== TG 16:0_18:1_20:3 ==

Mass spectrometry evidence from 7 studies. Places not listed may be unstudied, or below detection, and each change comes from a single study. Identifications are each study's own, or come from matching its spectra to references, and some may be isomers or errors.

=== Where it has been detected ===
- right ventricle (Ovis aries); 2 studies
- whole organism (Caenorhabditis elegans); 1 study
- U2OS cells (Homo sapiens); 1 study
- CD8+ T cells (Mus musculus); 1 study
- bone marrow-derived macrophages (Mus musculus); 1 study
- blood plasma (Rattus norvegicus); 1 study

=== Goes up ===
- bone marrow-derived macrophages from mice | LPS plus IFNγ vs untreated | 18× (n=4)
- human U2OS osteosarcoma cells expressing Dmr-PERK | dimerizer (8 h) vs untreated | 2.1× (n=3)
- human U2OS osteosarcoma cells expressing Dmr-PERK | dimerizer (24 h) vs untreated | 3.9× (n=3)